**Mus musculus Hsd3b5 NADPH-dependent 3-keto-steroid reductase Hsd3b5**

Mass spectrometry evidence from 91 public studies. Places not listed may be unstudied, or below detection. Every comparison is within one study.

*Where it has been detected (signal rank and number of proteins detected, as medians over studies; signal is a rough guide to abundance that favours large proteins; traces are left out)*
  primary hepatocytes — no. 600 of 4900 (2 studies, 570 to 640)
  hepatocytes — no. 620 of 3900 (5 studies, 220 to 3200)
  liver — no. 680 of 4600 (76 studies, middle half 490 to 1000)
  kidney cortex — no. 770 of 1700 (1 study)
  subcutaneous adipose tissue — no. 5700 of 8700 (1 study)

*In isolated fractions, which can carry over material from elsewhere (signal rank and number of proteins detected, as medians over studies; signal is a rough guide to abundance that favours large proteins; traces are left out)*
  liver, mitochondria — no. 200 of 1900 (6 studies, 120 to 520)
  kidney tubular epithelial cells, mitochondria — no. 410 of 1400 (1 study)
  liver, membranes — no. 920 of 3500 (1 study)

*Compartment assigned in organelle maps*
  mitochondrion — liver

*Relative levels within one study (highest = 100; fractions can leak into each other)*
  liver 100, brain 3, kidney 2
  liver 100, kidney 26, brain 20
  liver 100

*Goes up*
  4 weeks vs 1 week of age — kidney of C57BL/6J mice — 1.8× (n=10)
  NPLC0393 vs no NPLC0393, both with CCl4 — liver of male C57BL/6 mice — 6.5× (n=3)
  HPRT1 DsiRNA lipid nanoparticles vs no lipid nanoparticles, LDLR knockout — liver of mice — 6.1× (n=3)
  treadmill exercise training vs sedentary, both on a high-fat diet — liver of mice — 12× (n=8)
  24 h 2D culture of primary hepatocytes vs whole liver — primary hepatocytes isolated from liver of adult male C57BL/6NTac mice and 2D-cultured vs liver of adult male C57BL/6NTac mice — 3.2× (n=8)

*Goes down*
  DEN-induced tumor vs saline-treated liver — mitochondria isolated from liver of adult C3H/HeJ mice — 6.8× (n=8)
  DEN-induced tumor vs nontumor tissue of DEN-treated mice — mitochondria isolated from liver of adult C3H/HeJ mice — 8.8× (n=9)
  Apc/Smad4 intestinal cancer cachexia vs wild-type littermates, males — liver of C57BL/6N-background mice — 2× (n=2)
  SEKI melanoma xenograft cachexia vs tumour-free controls, males — liver of BALB/c nude mice — 3.5× (n=2)
  high-fat diet vs normal chow, wild type — liver of mice — 14× (n=5)
  CCl4 vs olive oil control — liver of male C57BL/6 mice — 14× (n=3)
  MYC-driven hepatocellular carcinoma (MYC on) vs normal liver (MYC off) — liver of LAP-tTA/tetO-MYC mice — 2.9× (n=9)
  NRF1 knockout vs control — liver of adult C57BL/6 mice — 1.8× (n=12)
  advanced NASH (fibrotic) vs normal — liver of mice — 1.7× (n=8)
  high-fat diet vs regular chow diet, 6 months — liver of Ldlr-deficient mice — 53× (n=6)
  old (19-21 months) vs young adult (3-4 months) — liver of mice — 5.5× (n=5)
  C26 tumour-bearing cachexia vs PBS control, both vehicle-treated — liver of adult male CD2F1 mice — 2.2× (n=4)
  long-acting glucagon analogue vs vehicle, chow diet — liver of mice — 2× (n=4)
  fast food-mimicking diet vs low-fat diet, both at 22 °C for 24 weeks — liver of adult male mice — 4.2× (n=6)
  high-fat diet vs low-fat diet — liver of mice — 2.1× (n=5)
  high-fat diet vs normal chow diet — liver of mice — 61× (n=8)

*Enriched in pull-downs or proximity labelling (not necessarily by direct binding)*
  RACK2 pull-down vs beads without RACK2 — pull-downs with avidin beads from mouse liver lysate — 6× (n=2)
  RACK2 pull-down vs beads without RACK2, both with 10 uM KIKIC peptide — pull-downs with avidin beads from mouse liver lysate — 2.1× (n=2)

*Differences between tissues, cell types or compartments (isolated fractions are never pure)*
  kidney vs liver, ZT7 — Mus musculus nuclear extract — quantified only in Liver ZT7 (n=3)
  kidney vs liver, ZT10 — Mus musculus nuclear extract — quantified only in Liver ZT10 (n=3)
  lobule layer 8 vs lobule layer 1 — hepatocytes sorted by CD73 and E-cadherin from mouse liver — 2.2× lower (n=5)
  liver vs brain — Mus musculus — 38× higher (n=2)
  liver vs brain — Mus musculus — 5× higher (n=2)
  lung vs liver, ZT7 — Mus musculus nuclear extract — quantified only in Liver ZT7 (n=3)